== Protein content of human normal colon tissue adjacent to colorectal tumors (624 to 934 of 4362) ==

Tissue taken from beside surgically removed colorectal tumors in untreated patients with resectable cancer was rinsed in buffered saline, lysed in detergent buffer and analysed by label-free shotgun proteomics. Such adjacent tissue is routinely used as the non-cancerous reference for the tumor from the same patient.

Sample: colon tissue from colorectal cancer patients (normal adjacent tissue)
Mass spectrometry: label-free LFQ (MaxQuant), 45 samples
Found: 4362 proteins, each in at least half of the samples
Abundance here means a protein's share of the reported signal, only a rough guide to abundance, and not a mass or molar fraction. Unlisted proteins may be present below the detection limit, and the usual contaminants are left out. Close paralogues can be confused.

BANF1 Barrier-to-autointegration factor; 0.034%
SULT1A1 Sulfotransferase 1A1; 0.034%
COPB1 Coatomer subunit beta; 0.034%
EHD2 EH domain-containing protein 2; 0.033%
REEP5 Receptor expression-enhancing protein 5; 0.033%
RAD23B UV excision repair protein RAD23 homolog B; 0.033%
SRSF3 Serine/arginine-rich splicing factor 3; 0.033%, seen in 44 of 45
SH3BGRL Adapter SH3BGRL; 0.033%
RNASE3 Eosinophil cationic protein; 0.033%
FLII Protein flightless-1 homolog; 0.033%
COPA Coatomer subunit alpha; 0.033%
UGT2A3 UDP-glucuronosyltransferase 2A3; 0.033%, seen in 44 of 45
NDUFV1 NADH dehydrogenase [ubiquinone] flavoprotein 1, mitochondrial; 0.033%
WARS1 Tryptophan--tRNA ligase, cytoplasmic; 0.033%
RPS21 Small ribosomal subunit protein eS21; 0.033%
SERBP1 SERPINE1 mRNA-binding protein 1; 0.033%
MTHFD1 C-1-tetrahydrofolate synthase, cytoplasmic; 0.033%
SULT1B1 Sulfotransferase 1B1; 0.033%
NDUFA10 NADH dehydrogenase [ubiquinone] 1 alpha subcomplex subunit 10, mitochondrial; 0.033%
SERPING1 Plasma protease C1 inhibitor; 0.033%
SRP14 Signal recognition particle 14 kDa protein; 0.033%
PFKL ATP-dependent 6-phosphofructokinase, liver type; 0.033%
PPA1 Inorganic pyrophosphatase; 0.033%
NPEPPS Puromycin-sensitive aminopeptidase; 0.033%
PDLIM1 PDZ and LIM domain protein 1; 0.033%
TMED9 Transmembrane emp24 domain-containing protein 9; 0.033%
DHX9 ATP-dependent RNA helicase A; 0.033%
MPST 3-mercaptopyruvate sulfurtransferase; 0.033%
PGRMC2 Membrane-associated progesterone receptor component 2; 0.033%
CLTA Clathrin light chain A; 0.033%
COTL1 Coactosin-like protein; 0.032%
LMNB2 Lamin-B2; 0.032%
APEX1 DNA repair nuclease/redox regulator APEX1; 0.032%
PSMB6 Proteasome subunit beta type-6; 0.032%
PDCD6IP Programmed cell death 6-interacting protein; 0.032%
ATP1B3 Sodium/potassium-transporting ATPase subunit beta-3; 0.032%
NNT NAD(P) transhydrogenase, mitochondrial; 0.032%
ALDH9A1 4-trimethylaminobutyraldehyde dehydrogenase; 0.032%
RPL34 Large ribosomal subunit protein eL34; 0.032%, seen in 44 of 45
PCMT1 Protein-L-isoaspartate(D-aspartate) O-methyltransferase; 0.032%
PSMA1 Proteasome subunit alpha type-1; 0.032%
CCT5 T-complex protein 1 subunit epsilon; 0.032%
COL4A2 Collagen alpha-2(IV) chain; 0.032%
ANXA7 Annexin A7; 0.032%
MGST3 Glutathione S-transferase 3, mitochondrial; 0.032%
RAB14 Ras-related protein Rab-14; 0.031%
PA2G4 Proliferation-associated protein 2G4; 0.031%
APOH Beta-2-glycoprotein 1; 0.031%
CMA1 Chymase; 0.031%
HNRNPR Heterogeneous nuclear ribonucleoprotein R; 0.031%
AKR1C3 Aldo-keto reductase family 1 member C3; 0.031%
RPL32 Large ribosomal subunit protein eL32; 0.031%
ACADS Short-chain specific acyl-CoA dehydrogenase, mitochondrial; 0.031%
SEC13 Protein SEC13 homolog; 0.031%
CEACAM7 Cell adhesion molecule CEACAM7; 0.031%, seen in 42 of 45
SLC25A6 ADP/ATP translocase 3; 0.031%
SYNCRIP Heterogeneous nuclear ribonucleoprotein Q; 0.031%
PPA2 Inorganic pyrophosphatase 2, mitochondrial; 0.031%
TMPO Lamina-associated polypeptide 2, isoform alpha; 0.031%
LRPPRC Leucine-rich PPR motif-containing protein, mitochondrial; 0.031%
CLIC4 Chloride intracellular channel protein 4; 0.031%
CYB5A Cytochrome b5; 0.031%
NDUFA7 NADH dehydrogenase [ubiquinone] 1 alpha subcomplex subunit 7; 0.031%
HSD17B12 Very-long-chain 3-oxoacyl-CoA reductase; 0.03%
PDHA1 Pyruvate dehydrogenase E1 component subunit alpha, somatic form, mitochondrial; 0.03%
CCT7 T-complex protein 1 subunit eta; 0.03%
TUBA4A Tubulin alpha-4A chain; 0.03%
CDH1 Cadherin-1; 0.03%
PSMA2 Proteasome subunit alpha type-2; 0.03%
LMAN2 Vesicular integral-membrane protein VIP36; 0.03%
MGST2 Microsomal glutathione S-transferase 2; 0.03%, seen in 44 of 45
HEXB Beta-hexosaminidase subunit beta; 0.03%
PCK2 Phosphoenolpyruvate carboxykinase [GTP], mitochondrial; 0.03%
EIF4A2 Eukaryotic initiation factor 4A-II; 0.03%
CLU Clusterin; 0.03%
ATL3 Atlastin-3; 0.03%
EEA1 Early endosome antigen 1; 0.03%
CPT1A Carnitine O-palmitoyltransferase 1, liver isoform; 0.03%
TPD52 Tumor protein D52; 0.03%
ASS1 Argininosuccinate synthase; 0.03%
HSD11B2 11-beta-hydroxysteroid dehydrogenase type 2; 0.03%, seen in 44 of 45
NT5DC1 5'-nucleotidase domain-containing protein 1; 0.03%
ARPC1B Actin-related protein 2/3 complex subunit 1B; 0.03%
LAMP2 Lysosome-associated membrane glycoprotein 2; 0.03%, seen in 42 of 45
RPL18A Large ribosomal subunit protein eL20; 0.03%
KNG1 Kininogen-1; 0.03%
HYOU1 Hypoxia up-regulated protein 1; 0.03%
SIAE Sialate O-acetylesterase; 0.03%
RPL27 Large ribosomal subunit protein eL27; 0.03%
PALLD Palladin; 0.029%
CRIP1 Cysteine-rich protein 1; 0.029%, seen in 38 of 45
ATIC Bifunctional purine biosynthesis protein ATIC; 0.029%
PDHB Pyruvate dehydrogenase E1 component subunit beta, mitochondrial; 0.029%
TNXB Tenascin-X; 0.029%
EDC4 Enhancer of mRNA-decapping protein 4; 0.029%
PSMB2 Proteasome subunit beta type-2; 0.029%
SNRPD3 Small nuclear ribonucleoprotein Sm D3; 0.029%
RER1 Protein RER1; 0.029%
UQCRH Cytochrome b-c1 complex subunit 6, mitochondrial; 0.029%, seen in 44 of 45
GLOD4 Glyoxalase domain-containing protein 4; 0.029%
ORM2 Alpha-1-acid glycoprotein 2; 0.029%
APMAP Adipocyte plasma membrane-associated protein; 0.029%
GLO1 Lactoylglutathione lyase; 0.029%
HLA-DRA HLA class II histocompatibility antigen, DR alpha chain; 0.029%
ASPN Asporin; 0.029%
POR NADPH--cytochrome P450 reductase; 0.029%
NDUFC2/NDUFC2-KCTD14 NADH dehydrogenase [ubiquinone] 1 subunit C2; 0.029%
SH3GLB2 Endophilin-B2; 0.029%
PECAM1 Platelet endothelial cell adhesion molecule; 0.029%
HNRNPM Heterogeneous nuclear ribonucleoprotein M; 0.029%
EPRS1 Bifunctional glutamate/proline--tRNA ligase; 0.029%
RPL9 Large ribosomal subunit protein uL6; 0.029%
RTN3 Reticulon-3; 0.029%, seen in 44 of 45
SDHB Succinate dehydrogenase [ubiquinone] iron-sulfur subunit, mitochondrial; 0.028%
CAPN2 Calpain-2 catalytic subunit; 0.028%
CRYZ Quinone oxidoreductase; 0.028%
UFM1 Ubiquitin-fold modifier 1; 0.028%
SND1 Staphylococcal nuclease domain-containing protein 1; 0.028%
EIF2S3/EIF2S3B Eukaryotic translation initiation factor 2 subunit 3; 0.028%
HDLBP Vigilin; 0.028%
SSB Lupus La protein; 0.028%
PGM5 Phosphoglucomutase-like protein 5; 0.028%
UBE2V1 Ubiquitin-conjugating enzyme E2 variant 1; 0.028%
NDUFA9 NADH dehydrogenase [ubiquinone] 1 alpha subcomplex subunit 9, mitochondrial; 0.028%
RPL30 Large ribosomal subunit protein eL30; 0.028%
CLDN3 Claudin-3; 0.028%, seen in 44 of 45
SSR1 Translocon-associated protein subunit alpha; 0.028%
NDUFV2 NADH dehydrogenase [ubiquinone] flavoprotein 2, mitochondrial; 0.028%
NACA Nascent polypeptide-associated complex subunit alpha, muscle-specific form; 0.028%
RPS27 Small ribosomal subunit protein eS27; 0.028%, seen in 44 of 45
LRRC59 Leucine-rich repeat-containing protein 59; 0.028%
SORBS1 Sorbin and SH3 domain-containing protein 1; 0.028%
CST3 Cystatin-C; 0.028%
NUMA1 Nuclear mitotic apparatus protein 1; 0.028%
TMEM109 Voltage-gated monoatomic cation channel TMEM109; 0.028%, seen in 34 of 45
SPCS2 Signal peptidase complex subunit 2; 0.028%
FBP1 Fructose-1,6-bisphosphatase 1; 0.028%
SMAD2 Mothers against decapentaplegic homolog 2; 0.028%, seen in 42 of 45
TSN Translin; 0.028%
PADI2 Protein-arginine deiminase type-2; 0.028%
DNPH1 5-hydroxymethyl-dUMP N-hydrolase; 0.028%
SNRPE Small nuclear ribonucleoprotein E; 0.028%, seen in 43 of 45
HSD17B10 3-hydroxyacyl-CoA dehydrogenase type-2; 0.028%
SPCS3 Signal peptidase complex subunit 3; 0.028%, seen in 44 of 45
PRKAR2A cAMP-dependent protein kinase type II-alpha regulatory subunit; 0.028%
FABP2 Fatty acid-binding protein, intestinal; 0.028%, seen in 43 of 45
RANBP2 E3 SUMO-protein ligase RanBP2; 0.028%
CALU Calumenin; 0.028%
EIF4A3 Eukaryotic initiation factor 4A-III; 0.027%
LAMC1 Laminin subunit gamma-1; 0.027%
NIPSNAP3A Protein NipSnap homolog 3A; 0.027%
SLC25A13 Electrogenic aspartate/glutamate antiporter SLC25A13, mitochondrial; 0.027%
HSP90AB2P Putative heat shock protein HSP 90-beta 2; 0.027%
DDX3X ATP-dependent RNA helicase DDX3X; 0.027%
PSMA3 Proteasome subunit alpha type-3; 0.027%
SEC61A1/SEC61A2 Protein transport protein Sec61 subunit alpha isoform 1; 0.027%
IDH3A Isocitrate dehydrogenase [NAD] subunit alpha, mitochondrial; 0.027%
CEACAM5 Cell adhesion molecule CEACAM5; 0.027%
APRT Adenine phosphoribosyltransferase; 0.027%
ITIH1 Inter-alpha-trypsin inhibitor heavy chain H1; 0.027%
ILF3 Interleukin enhancer-binding factor 3; 0.027%
HNRNPH3 Heterogeneous nuclear ribonucleoprotein H3; 0.027%
ASL Argininosuccinate lyase; 0.027%
SOD3 Extracellular superoxide dismutase [Cu-Zn]; 0.027%
PRMT5 Protein arginine N-methyltransferase 5; 0.027%
RAB8A Ras-related protein Rab-8A; 0.027%
EFHD2 EF-hand domain-containing protein D2; 0.027%
RNH1 Ribonuclease inhibitor; 0.027%
CTNND1 Catenin delta-1; 0.027%
ANP32B Acidic leucine-rich nuclear phosphoprotein 32 family member B; 0.027%
ITGB2 Integrin beta-2; 0.027%
SLC4A1 Band 3 anion transport protein; 0.027%
PSMD11 26S proteasome non-ATPase regulatory subunit 11; 0.027%
HIBCH 3-hydroxyisobutyryl-CoA hydrolase, mitochondrial; 0.026%
DYNLL2 Dynein light chain 2, cytoplasmic; 0.026%
LAP3 Cytosol aminopeptidase; 0.026%
HLA-B HLA class I histocompatibility antigen, B alpha chain; 0.026%, seen in 43 of 45
KHDRBS1 KH domain-containing, RNA-binding, signal transduction-associated protein 1; 0.026%
DNPEP Aspartyl aminopeptidase; 0.026%
CD74 HLA class II histocompatibility antigen gamma chain; 0.026%
CHMP4B Charged multivesicular body protein 4b; 0.026%
GALE UDP-glucose 4-epimerase; 0.026%
NDUFA8 NADH dehydrogenase [ubiquinone] 1 alpha subcomplex subunit 8; 0.026%
UGGT1 UDP-glucose:glycoprotein glucosyltransferase 1; 0.026%
FLNC Filamin-C; 0.026%
EXOC3 Exocyst complex component 3; 0.026%
SLC25A1 Tricarboxylate transport protein, mitochondrial; 0.026%
SCO1 Protein SCO1 homolog, mitochondrial; 0.026%, seen in 44 of 45
SEC61B Protein transport protein Sec61 subunit beta; 0.026%, seen in 42 of 45
MLEC Malectin; 0.026%
CAPN5 Calpain-5; 0.026%
IPO5 Importin-5; 0.026%
SLC39A7 Zinc transporter SLC39A7; 0.026%, seen in 44 of 45
KCTD12 BTB/POZ domain-containing protein KCTD12; 0.026%
ERP44 Endoplasmic reticulum resident protein 44; 0.026%
PSMA4 Proteasome subunit alpha type-4; 0.026%
SSBP1 Single-stranded DNA-binding protein, mitochondrial; 0.026%
HNRNPUL2 Heterogeneous nuclear ribonucleoprotein U-like protein 2; 0.026%
OGDH 2-oxoglutarate dehydrogenase complex component E1; 0.026%
PSMB1 Proteasome subunit beta type-1; 0.026%
HNRNPF Heterogeneous nuclear ribonucleoprotein F; 0.026%
DYNC1LI1 Cytoplasmic dynein 1 light intermediate chain 1; 0.026%
ARHGAP1 Rho GTPase-activating protein 1; 0.026%
VPS35 Vacuolar protein sorting-associated protein 35; 0.026%
SCARB2 Lysosome membrane protein 2; 0.026%
LGALS3BP Galectin-3-binding protein; 0.026%
PGRMC1 Membrane-associated progesterone receptor component 1; 0.026%
RPL35A Large ribosomal subunit protein eL33; 0.026%
ALDH1B1 Aldehyde dehydrogenase X, mitochondrial; 0.025%
FASN Fatty acid synthase; 0.025%
EIF3B Eukaryotic translation initiation factor 3 subunit B; 0.025%
HSPB6 Heat shock protein beta-6; 0.025%
SARS1 Serine--tRNA ligase, cytoplasmic; 0.025%
ITGB1 Integrin beta-1; 0.025%
CLTB Clathrin light chain B; 0.025%
CD163L1 Scavenger receptor cysteine-rich type 1 protein M160; 0.025%, seen in 43 of 45
STT3B Dolichyl-diphosphooligosaccharide--protein glycosyltransferase subunit STT3B; 0.025%
CFH Complement factor H; 0.025%
LIMA1 LIM domain and actin-binding protein 1; 0.025%
UGT2B17 UDP-glucuronosyltransferase 2B17; 0.025%, seen in 44 of 45
LTA4H Leukotriene A-4 hydrolase; 0.025%
DSG2 Desmoglein-2; 0.025%
H2AX/H2AC1 Histone H2AX; 0.025%, seen in 27 of 45
CFB Complement factor B; 0.025%
COPG1 Coatomer subunit gamma-1; 0.025%
SF3B2 Splicing factor 3B subunit 2; 0.025%
GPNMB Transmembrane glycoprotein NMB; 0.025%, seen in 32 of 45
MRPL12 Large ribosomal subunit protein bL12m; 0.025%
FAHD1 Oxaloacetate tautomerase FAHD1, mitochondrial; 0.025%
LPP Lipoma-preferred partner; 0.025%
GALM Galactose mutarotase; 0.025%
STT3A Dolichyl-diphosphooligosaccharide--protein glycosyltransferase subunit STT3A; 0.025%
DAD1 Dolichyl-diphosphooligosaccharide--protein glycosyltransferase subunit DAD1; 0.025%
PSPH Phosphoserine phosphatase; 0.025%, seen in 41 of 45
SERPINH1 Serpin H1; 0.025%
FUS RNA-binding protein FUS; 0.025%
GLRX Glutaredoxin-1; 0.025%, seen in 43 of 45
HDGFL3 Hepatoma-derived growth factor-related protein 3; 0.025%, seen in 36 of 45
NEDD4L E3 ubiquitin-protein ligase NEDD4-like; 0.025%, seen in 41 of 45
SRPK1 SRSF protein kinase 1; 0.025%, seen in 43 of 45
AHCYL1 S-adenosylhomocysteine hydrolase-like protein 1; 0.025%
NDUFB10 NADH dehydrogenase [ubiquinone] 1 beta subcomplex subunit 10; 0.025%
SEPTIN9 Septin-9; 0.024%
TXNDC17 Thioredoxin domain-containing protein 17; 0.024%
DPP3 Dipeptidyl peptidase 3; 0.024%
SRSF2 Serine/arginine-rich splicing factor 2; 0.024%
IGLV3-21 Immunoglobulin lambda variable 3-21; 0.024%, seen in 44 of 45
RAB1B Ras-related protein Rab-1B; 0.024%
HDGF Hepatoma-derived growth factor; 0.024%
HLA-DRB1 HLA class II histocompatibility antigen, DRB1 beta chain; 0.024%
EIF2A Eukaryotic translation initiation factor 2A; 0.024%
ITGA2 Integrin alpha-2; 0.024%
ARCN1 Coatomer subunit delta; 0.024%
COPB2 Coatomer subunit beta'; 0.024%
ERLIN2 Erlin-2; 0.024%
IGLV7-46/IGLV7-43 Immunoglobulin lambda variable 7-46; 0.024%, seen in 40 of 45
PSMB4 Proteasome subunit beta type-4; 0.024%
SHC1 SHC-transforming protein 1; 0.024%, seen in 44 of 45
CCNB3 G2/mitotic-specific cyclin-B3; 0.024%, seen in 24 of 45
COPE Coatomer subunit epsilon; 0.024%
CD44 CD44 antigen; 0.024%
GGH Gamma-glutamyl hydrolase; 0.024%
IQGAP2 Ras GTPase-activating-like protein IQGAP2; 0.024%
SULT1A4/SULT1A3 Sulfotransferase 1A4; 0.024%, seen in 44 of 45
VASP Vasodilator-stimulated phosphoprotein; 0.024%
S100A16 Protein S100-A16; 0.024%
LYZ Lysozyme C; 0.024%
HSPA4 Heat shock 70 kDa protein 4; 0.024%
RTN1 Reticulon-1; 0.024%, seen in 44 of 45
RANBP1 Ran-specific GTPase-activating protein; 0.024%
BIN1 Myc box-dependent-interacting protein 1; 0.024%
RPS6KA1 Ribosomal protein S6 kinase alpha-1; 0.024%
CTTN Src substrate cortactin; 0.024%
STX4 Syntaxin-4; 0.024%
RAB27A Ras-related protein Rab-27A; 0.023%
PYCARD Apoptosis-associated speck-like protein containing a CARD; 0.023%
ABHD11 sn-1-specific diacylglycerol lipase ABHD11; 0.023%
FBLN1 Fibulin-1; 0.023%
COX17 Cytochrome c oxidase copper chaperone; 0.023%, seen in 42 of 45
HECTD3 E3 ubiquitin-protein ligase HECTD3; 0.023%
HSD17B4 Peroxisomal multifunctional enzyme type 2; 0.023%
AHNAK2 Protein AHNAK2; 0.023%, seen in 42 of 45
MTPN Myotrophin; 0.023%, seen in 41 of 45
ARL8B ADP-ribosylation factor-like protein 8B; 0.023%
RPS24 Small ribosomal subunit protein eS24; 0.023%
GPX2 Glutathione peroxidase 2; 0.023%
HNRNPDL Heterogeneous nuclear ribonucleoprotein D-like; 0.023%
PGLS 6-phosphogluconolactonase; 0.023%
NAMPT Nicotinamide phosphoribosyltransferase; 0.023%
ABCB1 ATP-dependent translocase ABCB1; 0.023%, seen in 40 of 45
ALDH7A1 Alpha-aminoadipic semialdehyde dehydrogenase; 0.023%
PRKDC DNA-dependent protein kinase catalytic subunit; 0.023%
ENTPD5 Nucleoside diphosphate phosphatase ENTPD5; 0.023%
RAC2 Ras-related C3 botulinum toxin substrate 2; 0.023%, seen in 37 of 45
SAR1A Small COPII coat GTPase SAR1A; 0.023%
RPL21 Large ribosomal subunit protein eL21; 0.023%
ACTR1A Alpha-centractin; 0.023%
CNN3 Calponin-3; 0.023%
CHCHD3 MICOS complex subunit MIC19; 0.023%
DDAH2 Putative hydrolase DDAH2; 0.023%
NDUFA13 NADH dehydrogenase [ubiquinone] 1 alpha subcomplex subunit 13; 0.023%
PLVAP Plasmalemma vesicle-associated protein; 0.023%, seen in 44 of 45
MATR3 Matrin-3; 0.023%
AP2B1 AP-2 complex subunit beta; 0.023%
PSMB8 Proteasome subunit beta type-8; 0.023%
PPP1CA Serine/threonine-protein phosphatase PP1-alpha catalytic subunit; 0.023%
TYMP Thymidine phosphorylase; 0.023%
PAFAH1B1 Platelet-activating factor acetylhydrolase IB subunit beta; 0.023%
APOB Apolipoprotein B-100; 0.023%
FKBP3 Peptidyl-prolyl cis-trans isomerase FKBP3; 0.023%
HSD17B11 Estradiol 17-beta-dehydrogenase 11; 0.023%